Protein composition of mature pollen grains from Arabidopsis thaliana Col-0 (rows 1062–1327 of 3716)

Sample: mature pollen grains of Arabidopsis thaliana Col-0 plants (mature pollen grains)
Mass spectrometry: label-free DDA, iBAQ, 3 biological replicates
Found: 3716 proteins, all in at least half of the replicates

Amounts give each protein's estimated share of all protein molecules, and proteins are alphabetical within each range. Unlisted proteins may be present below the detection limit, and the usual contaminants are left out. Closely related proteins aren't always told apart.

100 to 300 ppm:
gene_name	name
AARE	Acylamino-acid-releasing enzyme
ABCF4	ABC transporter F family member 4
ABCG31	ABC transporter G family member 31
accD	Acetyl-coenzyme A carboxylase carboxyl transferase subunit beta, chloroplastic
AHASS1	Acetolactate synthase small subunit 1, chloroplastic
AHL14	AT-hook motif nuclear-localized protein 14
AKR2A	Ankyrin repeat domain-containing protein 2A
ALY1	THO complex subunit 4A
APA3	Aspartic proteinase A3
APUM1/APUM2	Pumilio homolog 1
APY2	Apyrase 2
At1g06030	Probable fructokinase-2
At1g07170/At2g30000	PHD finger-like domain-containing protein 5B
At1g08110	Lactoylglutathione lyase
At1g22410	Phospho-2-dehydro-3-deoxyheptonate aldolase
At1g52430	F6D8.35 protein
At1g52740	Probable histone H2A variant 3
At1g64880	At1g64880
At1g67350	At1g67350
At1g70730	Probable phosphoglucomutase, cytoplasmic 2
At1g74260	Probable phosphoribosylformylglycinamidine synthase, chloroplastic/mitochondrial
At2g03020	Heat shock protein HSP20/alpha crystallin family
At2g03640	Nuclear transport factor 2 (NTF2) family protein with RNA binding (RRM-RBD-RNP motifs) domain-containing protein
At2g10940	At2g10940/F15K19.1
At2g23820	5'-deoxynucleotidase
At2g32235	Uncharacterized protein
At2g34040	Apoptosis inhibitory protein 5 (API5)
At2g45010	PLAC8 family protein
At3g07030	Alba DNA/RNA-binding protein
At3g07660	Flocculation protein (DUF1296)
At3g12860	Nucleolar protein 56
At3g13990	AT3g13990/MDC16_11
At3g15980	Coatomer subunit beta'-3
At3g21400	Dynein beta chain, ciliary protein
At3g62530	ARM repeat superfamily protein
At3g62790/At2g47690	NADH dehydrogenase [ubiquinone] iron-sulfur protein 5-B
At4g00585	Transmembrane protein
At4g02470	AAA-type ATPase family protein
At4g14360	Probable methyltransferase PMT3
At4g19150	Ankyrin repeat family protein
At4g21660	Proline-rich spliceosome-associated (PSP) family protein
At4g26390	Probable pyruvate kinase, cytosolic isozyme
At4g28355	Large ribosomal subunit protein uL22c
At4g30010	AT4g30010/F6G3_40
At4g31810	Small ribosomal subunit protein mS47
At4g38220	Aminoacylase-1
At5g10920	Argininosuccinate lyase, chloroplastic
At5g14105	At5g14105
At5g15880	At5g15880
At5g19485	Translation initiation factor eIF2B subunit gamma
At5g37475	Eukaryotic translation initiation factor 3 subunit J
At5g63680	Pyruvate kinase
BAS1	2-Cys peroxiredoxin BAS1, chloroplastic
BGLC1	Glycosyl hydrolase family protein
CAT3	Catalase-3
CBSX3	CBS domain-containing protein CBSX3, mitochondrial
CDC48E	Cell division control protein 48 homolog E
CGR2	Probable pectin methylesterase CGR2
CML13	Probable calcium-binding protein CML13
CML36	Probable calcium-binding protein CML36
CP33	RNA-binding protein CP33, chloroplastic
CP4	2-oxoglutarate (2OG) and Fe(II)-dependent oxygenase superfamily protein
CYC1-2	Cytochrome c1 2, heme protein, mitochondrial
DAP	LL-diaminopimelate aminotransferase, chloroplastic
DEGP14	Putative protease Do-like 14
DELTA-OAT	Ornithine aminotransferase, mitochondrial
DSK2B	Ubiquitin domain-containing protein DSK2b
ERABP1	Auxin-binding protein 1
F22O6_120	At3g52500
F4F15.90	ARM repeat superfamily protein
F9F8.12	Outer membrane OMP85 family protein
FIP37	FKBP12-interacting protein of 37 kDa
FKBP65	Peptidyl-prolyl cis-trans isomerase FKBP65
G3BP-LIKE	Nuclear transport factor 2 (NTF2) family protein with RNA binding (RRM-RBD-RNP motifs) domain-containing protein
GAMMACA3	Gamma carbonic anhydrase 3, mitochondrial
GFA2	Chaperone protein dnaJ GFA2, mitochondrial
GLYR1	Glyoxylate/succinic semialdehyde reductase 1
GRP20	Glycine-rich protein 20
GSA2/GSA1	Glutamate-1-semialdehyde 2,1-aminomutase 2, chloroplastic
HDA6	Histone deacetylase 6
HGO	Homogentisate 1,2-dioxygenase
HMGB3	High mobility group B protein 3
LAP2/LAP3	Leucine aminopeptidase 2, chloroplastic
LARP1A	La-related protein 1A
LHCB2.1/LHCB2.2/LHCB2.4	Chlorophyll a-b binding protein 2.1, chloroplastic
LHCB5	Chlorophyll a-b binding protein CP26, chloroplastic
MBB18.19	Translation initiation factor eIF2B subunit delta
MMT1	Methionine S-methyltransferase
MNB8.13	Large ribosomal subunit protein bL9c
MOJ9.20	Eukaryotic aspartyl protease family protein
MSJ1.11	Nuclear protein-like
NAP1;3	Nucleosome assembly protein 1;3
NBP35	Cytosolic Fe-S cluster assembly factor NBP35
NMD3	60S ribosomal export protein NMD3
NRPB3	DNA-directed RNA polymerases II, IV and V subunit 3
NUB1	At2g12550
ORP3C	Oxysterol-binding protein-related protein 3C
PAP3	Probable plastid-lipid-associated protein 3, chloroplastic
PBC1	Proteasome subunit beta type-3-A
PHS1	Alpha-glucan phosphorylase 1
PLAT1	PLAT domain-containing protein 1
PMDH1	Malate dehydrogenase 1, peroxisomal
PMM	Phosphomannomutase
PMRT15	Protein arginine N-methyltransferase 1.5
PNM1	Small ribosomal subunit protein mL104 (rPPR9)
PNSL5	Photosynthetic NDH subunit of lumenal location 5, chloroplastic
PPA6	Soluble inorganic pyrophosphatase 6, chloroplastic
psaA	Photosystem I P700 chlorophyll a apoprotein A1
PUB47	Putative U-box domain-containing protein 47
PUB48	U-box domain-containing protein 48
RBP45B	Polyadenylate-binding protein RBP45B
RD21B	Probable cysteine protease RD21B
RH51	DEAD-box ATP-dependent RNA helicase 51
RNP1	Heterogeneous nuclear ribonucleoprotein 1
RPL21M	Large ribosomal subunit protein bL21m
RPL3B	Large ribosomal subunit protein uL3m
rps11	Small ribosomal subunit protein uS11c
RPS16-2	Small ribosomal subunit protein bS16m/bS16c
RPS8B	Small ribosomal subunit protein eS8y
RPS9M	Small ribosomal subunit protein uS9m
SCL30	Serine/arginine-rich SC35-like splicing factor SCL30
SCPL25	Serine carboxypeptidase-like 25
SE	Serrate RNA effector molecule
SMT1	Cycloartenol-C-24-methyltransferase
SR34A	Serine/arginine-rich splicing factor SR34A
SRP14	Signal recognition particle 14 kDa protein
SRP19	Signal recognition particle 19 kDa protein
SSB2	Nucleic acid-binding, OB-fold-like protein
SUVR2	Probable inactive histone-lysine N-methyltransferase SUVR2
T12E18_90	AT3g54400/T12E18_90
THFS	Formate--tetrahydrofolate ligase
TIM	Triosephosphate isomerase, chloroplastic
UEV1D	Ubiquitin-conjugating enzyme E2 variant 1D
UGGT	UDP-glucose:glycoprotein glucosyltransferase
UGP2	UTP--glucose-1-phosphate uridylyltransferase 2
VEN4	AT5g40270/MSN9_170
VSR3	Vacuolar-sorting receptor 3
XRN3	5'-3' exoribonuclease 3

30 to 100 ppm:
gene	protein_name
AED3	Aspartyl protease AED3
AHA9	ATPase 9, plasma membrane-type
ALY4	THO complex subunit 4D
AMPD	AMP deaminase
ASK18	SKP1-like protein 18
At1g02870	Nucleolar protein 16
At1g05730	FAM136A-like protein (DUF842)
At1g09870	Multiple inositol polyphosphate phosphatase 1
At1g12830	F13K23.8 protein
At1g15860	Defective in cullin neddylation protein
At1g42960	Inner membrane localized protein
At1g54240	Winged-helix DNA-binding transcription factor family protein
At1g73940	At1g73940/F2P9_19
At1g80970	XH domain-containing protein
At2g20360	NADH dehydrogenase [ubiquinone] 1 alpha subcomplex subunit 9, mitochondrial
At2g33210	Chaperonin CPN60-like 1, mitochondrial
At2g39750	Probable methyltransferase PMT11
At2g39960	Signal peptidase complex subunit 2
At2g40430	Ribosome biogenesis protein NOP53
At3g05130	Paramyosin-like protein
At3g07580	At3g07580
At3g11780	MD-2-related lipid recognition domain-containing protein / ML domain-containing protein
At3g15180	ARM repeat superfamily protein
At3g17770	At3g17770
At3g18760	Translation elongation factor EF1B/ribosomal protein S6 family protein
At3g24170	Glutathione reductase, cytosolic
At3g57890	TBCC domain-containing protein 1
At4g00390	Probable transcription factor At4g00390
At4g12340	AT4g12340/T4C9_180
At4g22000	At4g22000
At4g24330	At4g24330
At4g36750	Probable NAD(P)H dehydrogenase (quinone) FQR1-like 2
At4g39280	Phenylalanine--tRNA ligase alpha subunit, cytoplasmic
At5g07340	Calnexin homolog 2
At5g07830	Heparanase-like protein 1
At5g09550	Guanosine nucleotide diphosphate dissociation inhibitor At5g09550
At5g15810	tRNA (guanine(26)-N(2))-dimethyltransferase 1
At5g15980	Small ribosomal subunit protein mS81 (rPPR8)
At5g38830	Cysteine--tRNA ligase 2, cytoplasmic
At5g49210	AT5g49210/K21P3_8
ATG18F	Autophagy-related protein 18f
ATP4	ATP synthase protein MI25
AXS1	UDP-D-apiose/UDP-D-xylose synthase 1
BCCP1	Biotin carboxyl carrier protein of acetyl-CoA carboxylase 1, chloroplastic
CLPP2	ATP-dependent Clp protease proteolytic subunit 2, mitochondrial
CSN6A	COP9 signalosome complex subunit 6a
CYTB5-D	Cytochrome B5 isoform D
DDB1B	DNA damage-binding protein 1b
dl3430w	non-specific serine/threonine protein kinase
DRG3	Developmentally-regulated G-protein 3
DRP1A	Phragmoplastin DRP1A
EIF5B1	Eukaryotic translation initiation factor 5B
EMB2765	P-loop containing nucleoside triphosphate hydrolases superfamily protein
EMB3003	Dihydrolipoyllysine-residue acetyltransferase component 5 of pyruvate dehydrogenase complex, chloroplastic
ENH1	Rubredoxin family protein
ERDJ2A	DnaJ protein ERDJ2A
EXL6	GDSL esterase/lipase EXL6
F14P3.15	Eukaryotic translation initiation factor 3 subunit M
F15B8.190	Glyoxal oxidase-related protein
F15G16.200	glucan endo-1,3-beta-D-glucosidase
F18L15.150	
FIM5	Fimbrin-5
FKBP12	Peptidyl-prolyl cis-trans isomerase FKBP12
FTSH3	ATP-dependent zinc metalloprotease FTSH 3, mitochondrial
G6PD5	Glucose-6-phosphate 1-dehydrogenase 5, cytoplasmic
GAMMACAL2	Gamma carbonic anhydrase-like 2, mitochondrial
GLN1-4	Glutamine synthetase cytosolic isozyme 1-4
ILA	Protein ILITYHIA
LETM2	Mitochondrial proton/calcium exchanger protein
LHCB3	Chlorophyll a-b binding protein 3, chloroplastic
LIG1	DNA ligase 1
MAMYB	Transcription factor MAMYB
MCD7.8	Pyruvate kinase
MDAR2	Monodehydroascorbate reductase 2
MJI6.21	Cofactor-independent phosphoglycerate mutase
MPPalpha2	Probable mitochondrial-processing peptidase subunit alpha-2, chloroplastic/mitochondrial
MSI1	Histone-binding protein MSI1
MUD12.5	At5g40080
NIFU4	NifU-like protein 4, mitochondrial
NOT1	Transcription regulator
NOT3	Transcription regulator NOT2/NOT3/NOT5 family protein
NUGWD1	At5g11240
OEP92	At1g80890
OVA6	Proline--tRNA ligase, chloroplastic/mitochondrial
PCP1	WD repeat protein
PDX13	Pyridoxal 5'-phosphate synthase subunit PDX1.3
PHS2	Alpha-glucan phosphorylase 2, cytosolic
PMD1	Peroxisomal and mitochondrial division factor 1
PME67	Probable pectinesterase 67
PRMT14	Probable histone-arginine methyltransferase 1.4
PSAT2	Phosphoserine aminotransferase 2, chloroplastic
PTAC16	Protein PLASTID TRANSCRIPTIONALLY ACTIVE 16, chloroplastic
RABE1A/RABE1E	Ras-related protein RABE1a
RER3	Protein RETICULATA-RELATED 3, chloroplastic
RH5	DEAD-box ATP-dependent RNA helicase 5
RH7	DEAD-box ATP-dependent RNA helicase 7
RIN1	RuvB-like protein 1
rpl2-A	Large ribosomal subunit protein uL2cz/uL2cy
RPL31	Large ribosomal subunit protein bL31c
RPL3A	Large ribosomal subunit protein uL3c
RPL6	Large ribosomal subunit protein uL6c
RPN11	26S proteasome non-ATPase regulatory subunit 14 homolog
RPS20	Small ribosomal subunit protein bS20c
RS41/RS40	Serine/arginine-rich splicing factor RS41
RZ1B	Glycine-rich RNA-binding protein RZ1B
SAD2	Importin beta-like SAD2
SAM1	S-adenosylmethionine synthase 1
SCL30A	Serine/arginine-rich SC35-like splicing factor SCL30A
SEC23B	Protein transport protein SEC23 B
SEC24B	Protein transport protein SEC24 B
SEC61G2/SEC61G1	Protein transport protein Sec61 subunit gamma-2
SRP9	Signal recognition particle 9 kDa protein
STY17	Serine/threonine-protein kinase STY17
TFIIB1	Transcription initiation factor IIB-1
TIF3H1	Eukaryotic translation initiation factor 3 subunit H
TIL	Temperature-induced lipocalin-1
TMN9	Transmembrane 9 superfamily member 9
TRX3	Thioredoxin H3
TRX4	Thioredoxin H4
TTM2	Inorganic pyrophosphatase TTM2
U2AF65A	Splicing factor U2af large subunit A
UBC36	Ubiquitin-conjugating enzyme E2 36
UPL2	E3 ubiquitin-protein ligase UPL2
VAC14	Protein VAC14 homolog
VDAC2	Mitochondrial outer membrane protein porin 2
VHA-E1	V-type proton ATPase subunit E1
VHA-G3	V-type proton ATPase subunit G3
XK2	Xylulose kinase 2